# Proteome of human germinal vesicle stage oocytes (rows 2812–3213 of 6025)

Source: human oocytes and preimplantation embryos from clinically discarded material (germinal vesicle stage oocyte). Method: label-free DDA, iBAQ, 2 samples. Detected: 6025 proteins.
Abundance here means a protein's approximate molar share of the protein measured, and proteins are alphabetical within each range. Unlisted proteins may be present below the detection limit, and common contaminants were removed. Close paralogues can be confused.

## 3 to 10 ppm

| gene name | protein |
| --- | --- |
| AARS2 | Alanine--tRNA ligase, mitochondrial |
| ABHD6 | Monoacylglycerol lipase ABHD6 |
| ACACA | Acetyl-CoA carboxylase 1 |
| ACAP1 | Arf-GAP with coiled-coil, ANK repeat and PH domain-containing protein 1 |
| ACSF2 | Medium-chain acyl-CoA ligase ACSF2, mitochondrial |
| ADA | Adenosine deaminase |
| ADAM15 | Disintegrin and metalloproteinase domain-containing protein 15 |
| ADAM22 | Disintegrin and metalloproteinase domain-containing protein 22 |
| ADAMTS12 | A disintegrin and metalloproteinase with thrombospondin motifs 12 |
| AFG1L | AFG1-like ATPase |
| AGPAT1 | 1-acyl-sn-glycerol-3-phosphate acyltransferase alpha |
| AKAP11 | A-kinase anchor protein 11 |
| ALDH16A1 | Aldehyde dehydrogenase family 16 member A1 |
| ALG12 | Dol-P-Man:Man(7)GlcNAc(2)-PP-Dol alpha-1,6-mannosyltransferase |
| ALG8 | Dolichyl pyrophosphate Glc1Man9GlcNAc2 alpha-1,3-glucosyltransferase |
| ALG9 | Alpha-1,2-mannosyltransferase ALG9 |
| ANKMY2 | Ankyrin repeat and MYND domain-containing protein 2 |
| ANKRD17 | Ankyrin repeat domain-containing protein 17 |
| AP3M2 | AP-3 complex subunit mu-2 |
| APEX1 | DNA repair nuclease/redox regulator APEX1 |
| ARFRP1 | ADP-ribosylation factor-related protein 1 |
| ARRB2 | Beta-arrestin-2 |
| ARSA | Arylsulfatase A |
| ATAD2B | ATPase family AAA domain-containing protein 2B |
| ATP11C | Phospholipid-transporting ATPase IG |
| ATP13A1 | Endoplasmic reticulum transmembrane helix translocase |
| ATP1B1 | Sodium/potassium-transporting ATPase subunit beta-1 |
| BAD | Bcl2-associated agonist of cell death |
| BAG5 | BAG family molecular chaperone regulator 5 |
| BAZ1B | Tyrosine-protein kinase BAZ1B |
| BCKDHA | 2-oxoisovalerate dehydrogenase subunit alpha, mitochondrial |
| BDH1 | D-beta-hydroxybutyrate dehydrogenase, mitochondrial |
| BICD1 | Protein bicaudal D homolog 1 |
| BIRC6 | Dual E2 ubiquitin-conjugating enzyme/E3 ubiquitin-protein ligase BIRC6 |
| BPHL | Serine hydrolase BPHL |
| BPNT1 | 3'(2'),5'-bisphosphate nucleotidase 1 |
| BRD4 | Bromodomain-containing protein 4 |
| C19orf25 | UPF0449 protein C19orf25 |
| C2CD5 | C2 domain-containing protein 5 |
| CALB2 | Calretinin |
| CALCOCO2 | Calcium-binding and coiled-coil domain-containing protein 2 |
| CAP2 | Adenylyl cyclase-associated protein 2 |
| CASK | Peripheral plasma membrane protein CASK |
| CAT | Catalase |
| CCDC152 | Coiled-coil domain-containing protein 152 |
| CCDC177 | Coiled-coil domain-containing protein 177 |
| CCDC93 | Coiled-coil domain-containing protein 93 |
| CCZ1/CCZ1B | Vacuolar fusion protein CCZ1 homolog |
| CDAN1 | Codanin-1 |
| CDC42EP1 | Cdc42 effector protein 1 |
| CDK2 | Cyclin-dependent kinase 2 |
| CDKN2AIPNL | CDKN2AIP N-terminal-like protein |
| CEMIP2 | Cell surface hyaluronidase CEMIP2 |
| CENPS | Centromere protein S |
| CERS6 | Ceramide synthase 6 |
| CHD7 | Chromodomain-helicase-DNA-binding protein 7 |
| CIAO2A | Cytosolic iron-sulfur assembly component 2A |
| CIC | Protein capicua homolog |
| CIP2A | Protein CIP2A |
| CKAP4 | Cytoskeleton-associated protein 4 |
| CLCN3 | H(+)/Cl(-) exchange transporter 3 |
| CMAS | N-acylneuraminate cytidylyltransferase |
| CNOT9 | CCR4-NOT transcription complex subunit 9 |
| COMMD5 | COMM domain-containing protein 5 |
| COX16 | Cytochrome c oxidase assembly protein COX16 homolog, mitochondrial |
| CTNNA2 | Catenin alpha-2 |
| CTNND1 | Catenin delta-1 |
| CTPS2 | CTP synthase 2 |
| CTTNBP2NL | CTTNBP2 N-terminal-like protein |
| CTU2 | Cytoplasmic tRNA 2-thiolation protein 2 |
| CWC22 | Pre-mRNA-splicing factor CWC22 homolog |
| CYP27A1 | Sterol 26-hydroxylase, mitochondrial |
| DAPK1 | Death-associated protein kinase 1 |
| DBNL | Drebrin-like protein |
| DCAF13 | DDB1- and CUL4-associated factor 13 |
| DDX55 | ATP-dependent RNA helicase DDX55 |
| DHRS13 | Dehydrogenase/reductase SDR family member 13 |
| DHX15 | ATP-dependent RNA helicase DHX15 |
| DHX37 | Probable ATP-dependent RNA helicase DHX37 |
| DIDO1 | Death-inducer obliterator 1 |
| DIS3 | Exosome complex exonuclease RRP44 |
| DIS3L | DIS3-like exonuclease 1 |
| DNMT3A | DNA (cytosine-5)-methyltransferase 3A |
| DOCK11 | Dedicator of cytokinesis protein 11 |
| DOT1L | Histone-lysine N-methyltransferase, H3 lysine-79 specific |
| DPYSL3 | Dihydropyrimidinase-related protein 3 |
| EDC4 | Enhancer of mRNA-decapping protein 4 |
| EFHD2 | EF-hand domain-containing protein D2 |
| EFTUD2 | 116 kDa U5 small nuclear ribonucleoprotein component |
| EIF2AK2 | Interferon-induced, double-stranded RNA-activated protein kinase |
| EIF2AK4 | eIF-2-alpha kinase GCN2 |
| EIF2B1 | Translation initiation factor eIF2B subunit alpha |
| EIF4E2 | Eukaryotic translation initiation factor 4E type 2 |
| EMC4 | ER membrane protein complex subunit 4 |
| EML3 | Echinoderm microtubule-associated protein-like 3 |
| ERC1 | ELKS/Rab6-interacting/CAST family member 1 |
| ERGIC2 | Endoplasmic reticulum-Golgi intermediate compartment protein 2 |
| ESRRA | Steroid hormone receptor ERR1 |
| ESYT2 | Extended synaptotagmin-2 |
| EXOC2 | Exocyst complex component 2 |
| EXOC5 | Exocyst complex component 5 |
| EXOC8 | Exocyst complex component 8 |
| FAF1 | FAS-associated factor 1 |
| FAM131A | Protein FAM131A |
| FAM162A | Protein FAM162A |
| FBXO3 | F-box only protein 3 |
| FBXO44 | F-box only protein 44 |
| FIBP | Acidic fibroblast growth factor intracellular-binding protein |
| FKBP7 | Peptidyl-prolyl cis-trans isomerase FKBP7 |
| FKBP9 | Peptidyl-prolyl cis-trans isomerase FKBP9 |
| FMNL3 | Formin-like protein 3 |
| FOCAD | Focadhesin |
| GAK | Cyclin-G-associated kinase |
| GALE | UDP-glucose 4-epimerase |
| GALNT7 | N-acetylgalactosaminyltransferase 7 |
| GALT | Galactose-1-phosphate uridylyltransferase |
| GCFC2 | Intron Large complex component GCFC2 |
| GCN1 | Stalled ribosome sensor GCN1 |
| GLYATL1 | Glycine N-acyltransferase-like protein 1 |
| GMEB2 | Glucocorticoid modulatory element-binding protein 2 |
| GMPPB | Mannose-1-phosphate guanylyltransferase catalytic subunit beta |
| GOLGA7 | Golgin subfamily A member 7 |
| GOPC | Golgi-associated PDZ and coiled-coil motif-containing protein |
| GPAT4 | Glycerol-3-phosphate acyltransferase 4 |
| GPBP1 | Vasculin |
| GRB7 | Growth factor receptor-bound protein 7 |
| GSTM2 | Glutathione S-transferase Mu 2 |
| H1-5 | Histone H1.5 |
| HAS3 | Hyaluronan synthase 3 |
| HDHD5 | Haloacid dehalogenase-like hydrolase domain-containing 5 |
| HGS | Hepatocyte growth factor-regulated tyrosine kinase substrate |
| HIC2 | Hypermethylated in cancer 2 protein |
| HMBOX1 | Homeobox-containing protein 1 |
| HMBS | Porphobilinogen deaminase |
| HMG20A | High mobility group protein 20A |
| HNRNPC/HNRNPCL4/HNRNPCL1/… | Heterogeneous nuclear ribonucleoproteins C1/C2 |
| HNRNPM | Heterogeneous nuclear ribonucleoprotein M |
| HNRNPR | Heterogeneous nuclear ribonucleoprotein R |
| HPDL | 4-hydroxyphenylpyruvate dioxygenase-like protein |
| HSD17B7 | 3-keto-steroid reductase/17-beta-hydroxysteroid dehydrogenase 7 |
| ILK | Scaffold protein ILK |
| INF2 | Inverted formin-2 |
| INTS13 | Integrator complex subunit 13 |
| INTS6 | Integrator complex subunit 6 |
| IPO8 | Importin-8 |
| IRAK1 | Interleukin-1 receptor-associated kinase 1 |
| IRF3 | Interferon regulatory factor 3 |
| ISY1 | Pre-mRNA-splicing factor ISY1 homolog |
| ITPR2 | Inositol 1,4,5-trisphosphate-gated calcium channel ITPR2 |
| KANSL2 | KAT8 regulatory NSL complex subunit 2 |
| KCTD2 | BTB/POZ domain-containing protein KCTD2 |
| KDELR1/KDELR2 | ER lumen protein-retaining receptor 1 |
| KIF20B | Kinesin-like protein KIF20B |
| KLC2 | Kinesin light chain 2 |
| KLC4 | Kinesin light chain 4 |
| KMT2D | Histone-lysine N-methyltransferase 2D |
| KSR1 | Kinase suppressor of Ras 1 |
| L1TD1 | LINE-1 type transposase domain-containing protein 1 |
| LAMC1 | Laminin subunit gamma-1 |
| LIN52 | Protein lin-52 homolog |
| LIPT2 | Octanoyl-[acyl-carrier-protein]:protein N-octanoyltransferase LIPT2, mitochondrial |
| LLGL2 | LLGL scribble cell polarity complex component 2 |
| LRP1 | Prolow-density lipoprotein receptor-related protein 1 |
| M6PR | Cation-dependent mannose-6-phosphate receptor |
| MACC1 | Metastasis-associated in colon cancer protein 1 |
| MAP2K1 | Dual specificity mitogen-activated protein kinase kinase 1 |
| MAP3K20 | Mitogen-activated protein kinase kinase kinase 20 |
| MAP3K4 | Mitogen-activated protein kinase kinase kinase 4 |
| MAP4K2 | Mitogen-activated protein kinase kinase kinase kinase 2 |
| MAP4K4 | Mitogen-activated protein kinase kinase kinase kinase 4 |
| MARK2 | Serine/threonine-protein kinase MARK2 |
| MCM10 | Protein MCM10 homolog |
| MCM9 | DNA helicase MCM9 |
| MED16 | Mediator of RNA polymerase II transcription subunit 16 |
| MED28 | Mediator of RNA polymerase II transcription subunit 28 |
| MED29 | Mediator of RNA polymerase II transcription subunit 29 |
| MED8 | Mediator of RNA polymerase II transcription subunit 8 |
| METTL26 | Methyltransferase-like 26 |
| MIA3 | Transport and Golgi organization protein 1 homolog |
| MID1IP1 | Mid1-interacting protein 1 |
| MIDN | Midnolin |
| MINDY1 | Ubiquitin carboxyl-terminal hydrolase MINDY-1 |
| MKNK1 | MAP kinase-interacting serine/threonine-protein kinase 1 |
| MLKL | Mixed lineage kinase domain-like protein |
| MRPL14 | Large ribosomal subunit protein uL14m |
| MRPL28 | Large ribosomal subunit protein bL28m |
| MRPL38 | Large ribosomal subunit protein mL38 |
| MRPS10 | Small ribosomal subunit protein uS10m |
| MRPS18A | Large ribosomal subunit protein mL66 |
| MRPS30 | Large ribosomal subunit protein mL65 |
| MRPS34 | Small ribosomal subunit protein mS34 |
| MSH2 | DNA mismatch repair protein Msh2 |
| MT-ND2 | NADH-ubiquinone oxidoreductase chain 2 |
| MT-ND4 | NADH-ubiquinone oxidoreductase chain 4 |
| MTCH1 | Mitochondrial carrier homolog 1 |
| MTERF3 | Transcription termination factor 3, mitochondrial |
| MTG2 | Mitochondrial ribosome-associated GTPase 2 |
| MTHFD1L | Monofunctional C1-tetrahydrofolate synthase, mitochondrial |
| MTHFR | Methylenetetrahydrofolate reductase (NADPH) |
| MTO1 | 5-taurinomethyluridine-[tRNA] synthase subunit MTO1, mitochondrial |
| MTRES1 | Mitochondrial transcription rescue factor 1 |
| MYG1 | MYG1 exonuclease |
| MYH14 | Myosin-14 |
| MYL9 | Myosin regulatory light polypeptide 9 |
| N4BP3 | NEDD4-binding protein 3 |
| NAPB | Beta-soluble NSF attachment protein |
| NAT10 | RNA cytidine acetyltransferase |
| NCBP1 | Nuclear cap-binding protein subunit 1 |
| NDUFAF1 | Complex I intermediate-associated protein 30, mitochondrial |
| NDUFAF2 | NADH dehydrogenase [ubiquinone] 1 alpha subcomplex assembly factor 2 |
| NDUFAF7 | Protein arginine methyltransferase NDUFAF7, mitochondrial |
| NEDD1 | Protein NEDD1 |
| NEK2 | Serine/threonine-protein kinase Nek2 |
| NES | Nestin |
| NF1 | Neurofibromin |
| NOP58 | Nucleolar protein 58 |
| NPRL3 | GATOR1 complex protein NPRL3 |
| NRAS | GTPase NRas |
| NUDCD1 | NudC domain-containing protein 1 |
| NUDT21 | Cleavage and polyadenylation specificity factor subunit 5 |
| NUP107 | Nuclear pore complex protein Nup107 |
| NUP153 | Nuclear pore complex protein Nup153 |
| NUP205 | Nuclear pore complex protein Nup205 |
| OCRL | Inositol polyphosphate 5-phosphatase OCRL |
| OGA | Protein O-GlcNAcase |
| OLFML3 | Olfactomedin-like protein 3 |
| OSCP1 | Protein OSCP1 |
| P4HA1 | Prolyl 4-hydroxylase subunit alpha-1 |
| PAK4 | Serine/threonine-protein kinase PAK 4 |
| PALB2 | Partner and localizer of BRCA2 |
| PARD3 | Partitioning defective 3 homolog |
| PARVA | Alpha-parvin |
| PAXBP1 | PAX3- and PAX7-binding protein 1 |
| PDK3 | [Pyruvate dehydrogenase (acetyl-transferring)] kinase isozyme 3, mitochondrial |
| PEPD | Xaa-Pro dipeptidase |
| PEX14 | Peroxisomal membrane protein PEX14 |
| PEX19 | Peroxisomal biogenesis factor 19 |
| PEX5 | Peroxisomal targeting signal 1 receptor |
| PFAS | Phosphoribosylformylglycinamidine synthase |
| PHF2 | Lysine-specific demethylase PHF2 |
| PHIP | PH-interacting protein |
| PIAS3 | E3 SUMO-protein ligase PIAS3 |
| PIGT | GPI-anchor transamidase component PIGT |
| PIGX | GPI alpha-1,4-mannosyltransferase I, stabilizing subunit |
| PIH1D1 | PIH1 domain-containing protein 1 |
| PIK3CD | Phosphatidylinositol 4,5-bisphosphate 3-kinase catalytic subunit delta isoform |
| PIK3R4 | Phosphoinositide 3-kinase regulatory subunit 4 |
| PINX1 | PIN2/TERF1-interacting telomerase inhibitor 1 |
| PKD1 | Polycystin-1 |
| PLEKHB2 | Pleckstrin homology domain-containing family B member 2 |
| PLEKHO1 | Pleckstrin homology domain-containing family O member 1 |
| PLOD3 | Multifunctional procollagen lysine hydroxylase and glycosyltransferase LH3 |
| PLXNA1 | Plexin-A1 |
| PNKD | Probable thioesterase PNKD |
| PNKP | Bifunctional polynucleotide phosphatase/kinase |
| POLB | DNA polymerase beta |
| POLE | DNA polymerase epsilon catalytic subunit A |
| POLR1A | DNA-directed RNA polymerase I subunit RPA1 |
| POLR2A | DNA-directed RNA polymerase II subunit RPB1 |
| POLR2B | DNA-directed RNA polymerase II subunit RPB2 |
| POLR2J | DNA-directed RNA polymerase II subunit RPB11-a |
| POLR3D | DNA-directed RNA polymerase III subunit RPC4 |
| PPIC | Peptidyl-prolyl cis-trans isomerase C |
| PPIP5K2 | Inositol hexakisphosphate and diphosphoinositol-pentakisphosphate kinase 2 |
| PPM1H | Protein phosphatase 1H |
| PPP2R5A | Serine/threonine-protein phosphatase 2A 56 kDa regulatory subunit alpha isoform |
| PPP6R3 | Serine/threonine-protein phosphatase 6 regulatory subunit 3 |
| PRDM15 | PR domain zinc finger protein 15 |
| PRDM5 | PR domain zinc finger protein 5 |
| PRIM2 | DNA primase large subunit |
| PRKAB1 | 5'-AMP-activated protein kinase subunit beta-1 |
| PRPF40B | Pre-mRNA-processing factor 40 homolog B |
| PTBP1 | Polypyrimidine tract-binding protein 1 |
| PTGFRN | Prostaglandin F2 receptor negative regulator |
| PTP4A2 | Protein tyrosine phosphatase type IVA 2 |
| PTTG1/PTTG2/PTTG3P | Securin |
| PXDN | Peroxidasin homolog |
| RAB33B | Ras-related protein Rab-33B |
| RAB5C | Ras-related protein Rab-5C |
| RAC2 | Ras-related C3 botulinum toxin substrate 2 |
| RBM8A | RNA-binding protein 8A |
| RBPJ | Recombining binding protein suppressor of hairless |
| RCBTB2 | RCC1 and BTB domain-containing protein 2 |
| RCCD1 | RCC1 domain-containing protein 1 |
| RCE1 | CAAX prenyl protease 2 |
| RCOR3 | REST corepressor 3 |
| RELA | Transcription factor p65 |
| RFC3 | Replication factor C subunit 3 |
| RGL3 | Ral guanine nucleotide dissociation stimulator-like 3 |
| RHOT2 | Mitochondrial Rho GTPase 2 |
| RIPOR1 | Rho family-interacting cell polarization regulator 1 |
| RMND1 | Required for meiotic nuclear division protein 1 homolog |
| RPUSD2 | Pseudouridylate synthase RPUSD2 |
| RRP1B | Ribosomal RNA processing protein 1 homolog B |
| RSBN1L | Lysine-specific demethylase RSBN1L |
| SBNO1 | Protein strawberry notch homolog 1 |
| SCYL2 | SCY1-like protein 2 |
| SDHC | Succinate dehydrogenase cytochrome b560 subunit, mitochondrial |
| SEC24A | Protein transport protein Sec24A |
| SEC31A | Protein transport protein Sec31A |
| SEMA4A | Semaphorin-4A |
| SEMA6D | Semaphorin-6D |
| SEPTIN2 | Septin-2 |
| SERPINH1 | Serpin H1 |
| SETMAR | Histone-lysine N-methyltransferase SETMAR |
| SF3B6 | Splicing factor 3B subunit 6 |
| SFXN4 | Sideroflexin-4 |
| SLAIN2 | SLAIN motif-containing protein 2 |
| SLC12A4 | Solute carrier family 12 member 4 |
| SLC25A19 | Mitochondrial thiamine pyrophosphate carrier |
| SLC2A1 | Solute carrier family 2, facilitated glucose transporter member 1 |
| SLC35B2 | Adenosine 3'-phospho 5'-phosphosulfate transporter 1 |
| SLC45A4 | Solute carrier family 45 member 4 |
| SMARCD1 | SWI/SNF-related matrix-associated actin-dependent regulator of chromatin subfamily D member 1 |
| SMC5 | Structural maintenance of chromosomes protein 5 |
| SMIM20 | Small integral membrane protein 20 |
| SMPD2 | Sphingomyelin phosphodiesterase 2 |
| SNAP23 | Synaptosomal-associated protein 23 |
| SPATA33 | Spermatogenesis-associated protein 33 |
| SPECC1L | Cytospin-A |
| SPNS1 | Protein spinster homolog 1 |
| SREBF2 | Sterol regulatory element-binding protein 2 |
| SRRT | Serrate RNA effector molecule homolog |
| SSR1 | Translocon-associated protein subunit alpha |
| STRN3 | Striatin-3 |
| STXBP3 | Syntaxin-binding protein 3 |
| STYX | Serine/threonine/tyrosine-interacting protein |
| SYK | Tyrosine-protein kinase SYK |
| TAMM41 | Phosphatidate cytidylyltransferase, mitochondrial |
| TAOK3 | Serine/threonine-protein kinase TAO3 |
| TAP2 | Antigen peptide transporter 2 |
| TARBP1 | tRNA (guanosine(18)-2'-O)-methyltransferase TARBP1 |
| TARS3 | Threonine--tRNA ligase 2, cytoplasmic |
| TBL2 | Transducin beta-like protein 2 |
| TDRD3 | Tudor domain-containing protein 3 |
| TEN1 | CST complex subunit TEN1 |
| TENM3 | Teneurin-3 |
| TFAM | Transcription factor A, mitochondrial |
| THBS1 | Thrombospondin-1 |
| THOC5 | THO complex subunit 5 |
| TIMM8B | Mitochondrial import inner membrane translocase subunit Tim8 B |
| TJAP1 | Tight junction-associated protein 1 |
| TLE3 | Transducin-like enhancer protein 3 |
| TMCC1 | Transmembrane and coiled-coil domains protein 1 |
| TMED5 | Transmembrane emp24 domain-containing protein 5 |
| TMED7 | Transmembrane emp24 domain-containing protein 7 |
| TMEM168 | Transmembrane protein 168 |
| TMF1 | TATA element modulatory factor |
| TMUB1 | Transmembrane and ubiquitin-like domain-containing protein 1 |
| TOM1 | Target of Myb1 membrane trafficking protein |
| TRAPPC2B/TRAPPC2 | Trafficking protein particle complex subunit 2B |
| TRAPPC5 | Trafficking protein particle complex subunit 5 |
| TRAPPC8 | Trafficking protein particle complex subunit 8 |
| TRIM13 | E3 ubiquitin-protein ligase TRIM13 |
| TRIM39 | E3 ubiquitin-protein ligase TRIM39 |
| TRIP10 | Cdc42-interacting protein 4 |
| TRMT112 | Multifunctional methyltransferase subunit TRM112-like protein |
| TSPAN15 | Tetraspanin-15 |
| TTC17 | Tetratricopeptide repeat protein 17 |
| TVP23B/TVP23C | Golgi apparatus membrane protein TVP23 homolog B |
| TYSND1 | Peroxisomal leader peptide-processing protease |
| UACA | Uveal autoantigen with coiled-coil domains and ankyrin repeats |
| UBE2E2/UBE2E3 | Ubiquitin-conjugating enzyme E2 E2 |
| UBE2J2 | Ubiquitin-conjugating enzyme E2 J2 |
| UBE2Q2 | Ubiquitin-conjugating enzyme E2 Q2 |
| UBR7 | Putative E3 ubiquitin-protein ligase UBR7 |
| UBXN6 | UBX domain-containing protein 6 |
| UFL1 | E3 UFM1-protein ligase 1 |
| USE1 | Vesicle transport protein USE1 |
| USP38 | Ubiquitin carboxyl-terminal hydrolase 38 |
| USP7 | Ubiquitin carboxyl-terminal hydrolase 7 |
| UTP20 | Small subunit processome component 20 homolog |
| UTP25 | U3 small nucleolar RNA-associated protein 25 homolog |
| VAC14 | Protein VAC14 homolog |
| VARS2 | Valine--tRNA ligase, mitochondrial |
| VASP | Vasodilator-stimulated phosphoprotein |
| VCPIP1 | Deubiquitinating protein VCPIP1 |
| VCPKMT | Protein N-lysine methyltransferase METTL21D |
| VEZF1 | Vascular endothelial zinc finger 1 |
| VPS11 | Vacuolar protein sorting-associated protein 11 homolog |
| VPS26B | Vacuolar protein sorting-associated protein 26B |
| WASHC4 | WASH complex subunit 4 |
| WDR35 | WD repeat-containing protein 35 |
| WEE1 | Wee1-like protein kinase |
| XPNPEP3 | Xaa-Pro aminopeptidase 3 |
| XXYLT1 | Xyloside xylosyltransferase 1 |
| YIF1B | Protein YIF1B |
| ZDHHC13 | Palmitoyltransferase ZDHHC13 |
| ZFYVE19 | Abscission/NoCut checkpoint regulator |
| ZKSCAN8 | Zinc finger protein with KRAB and SCAN domains 8 |
| ZNF107 | Zinc finger protein 107 |
| ZNF143 | Zinc finger protein 143 |
| ZNF212 | Zinc finger protein 212 |
| ZNF280C | Zinc finger protein 280C |
| ZNF3 | Zinc finger protein 3 |
| ZNF532 | Zinc finger protein 532 |
| ZNF625 | Zinc finger protein 625 |
| ZNF7 | Zinc finger protein 7 |
| ZNF771 | Zinc finger protein 771 |
| ZNRD2 | Protein ZNRD2 |
| ZPR1 | Zinc finger protein ZPR1 |
| ZZZ3 | ZZ-type zinc finger-containing protein 3 |